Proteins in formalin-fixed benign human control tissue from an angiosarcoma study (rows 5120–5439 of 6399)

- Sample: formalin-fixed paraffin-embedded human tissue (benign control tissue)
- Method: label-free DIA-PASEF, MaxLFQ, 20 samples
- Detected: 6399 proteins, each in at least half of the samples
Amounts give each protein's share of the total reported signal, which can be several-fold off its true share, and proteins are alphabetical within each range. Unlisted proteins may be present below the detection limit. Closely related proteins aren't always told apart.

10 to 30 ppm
ABI2; ACBD5; ACBD6; ADAP2; AFG2B; AGPAT4; AGPAT5; ALDH1A2; ALOX15; AMACR; ANAPC1; ANAPC2; ANAPC5; ANKLE2; ANKRD28; AP4S1; ARAP3; ARMC6; ATG2B; ATG9A; ATP2C1; ATP8A1; ATPAF2; B3GALT6.
BAK1; BAZ2A; BCL10; BLOC1S3; BOD1L1; BORCS5; BRD1; BUD13; C1QTNF3; C7orf25; CA13; CBX8; CCNYL1; CCR1; CD200; CDC123; CDKAL1; CDYL; CENPC; CHCHD2; CHURC1; CILP2; CNDP1; CNNM3.
CNOT7; COIL; COMMD8; COMTD1; CPNE8; CRBN; CUSTOS; CXXC1; CYB5R4; CYP4X1; D2HGDH; DCHS1; DCUN1D5; DDX31; DHPS; DHX35; DIS3L2; DMXL1; DMXL2; DNAJB12; DNTTIP1; DOK1; DOK3; DSCAML1.
DSN1; DUSP12; DYNLT3; ECHDC3; EDEM3; EDIL3; EED; EHBP1; EHMT2; EIF2AK4; EIF4E2; ELOA; ENDOG; ENGASE; EXD2; EXOG; EYA3; F13B; FAM234A; FBXO4; FCHSD1; FCN1; FER; FLRT2.
FXR2; GAS7; GATB; GCFC2; GGACT; GID8; GNL3L; GNPNAT1; GPALPP1; GPCPD1; GRAMD4; GRAP2; GSDMA; GTF2E1; HCFC2; HDAC4; HECA; HERC2; HFE; HK2; HLA-F; HLA-H; HS2ST1; IGHV1-18.
IGHV3-13; IGLV2-18; INTS12; INTS4; IPO11; IPO13; IRAK1; ISG20; ITM2B; KATNA1; KCTD10; KIAA1191; KIF1C; KIF3A; KIRREL1; KLHL42; KYAT1; LARP4B; LDLRAP1; LETMD1; LRATD2; LRRC41; LRRC8A; LSM7.
LTN1; MALT1; MANBA; MARCHF5; MAU2; MAX; MCL1; MCUR1; MDC1; MDM1; MED1; MED12; MED14; MED18; MED20; MED24; MED4; MELTF; MEOX2; METTL1; MICAL3; MICALL1; MINDY2; MLH1.
MLLT1; MLST8; MORC2; MPHOSPH10; MRPL23; MRPL34; MRPL50; MTA3; MTMR14; MTPAP; MUSTN1; MYCT1; NAA35; NBEAL2; NDC1; NFATC1; NFATC2; NME4; NOL10; NOL3; NOSTRIN; NOVA2; NSL1; NSMAF.
NSMCE4A; NUDT16L1; NUDT9; NUP58; OSBPL3; PACS2; PAFAH2; PBX2; PCDH12; PEX16; PHAX; PHF23; PIGO; PIGR; PIP4P1; PIP5K1A; PLA2G15; PLCB2; PLD1; PLXNA2; PNKD; POLD2; POLG; POLR3C.
POLR3D; PPFIBP2; PPHLN1; PPIL2; PPP6R2; PRCC; PRKCH; PRXL2B; PSME4; PSPH; PTRH2; PUDP; PUM2; QTRT2; RALGAPA1; RANBP6; RAPGEF1; RASA2; RBCK1; RBM15B; RBM6; RCOR3; RCSD1; RETREG2.
RFX1; RILP; RING1; RINT1; RMDN2; RNASEH2A; RNASEL; RNF170; RNF25; RPS19BP1; RPS6KB1; RRAD; RSRC2; RXRA; SAMD1; SASH3; SBNO1; SCAI; SCRN3; SDAD1; SELENOO; SENP1; SETD1A; SF3B5.
SFSWAP; SFT2D3; SLC39A10; SLX9; SMPD1; SNED1; SOAT1; SORL1; SPATS2; SPHK1; SPPL2A; SREK1; STK11IP; STK17B; STX3; SYTL4; TAF6; TATDN1; TBC1D2; TCAF1; TDRD3; TECPR1; TEP1; THAP11.
THNSL1; TIMM10; TLK2; TLR2; TMEM120A; TOP3B; TREX1; TRIM16; TRIM2; TRIM24; TSPAN15; TTC28; TTC4; TUT7; UBE2H; UBP1; UEVLD; UHRF2; UPF3B; UQCC1; USP48; UTP3; UTP6; VKORC1.
VRK2; WDFY3; YIF1B; YIPF6; ZC3H7B; ZFYVE1; ZMYND8; ZNF618.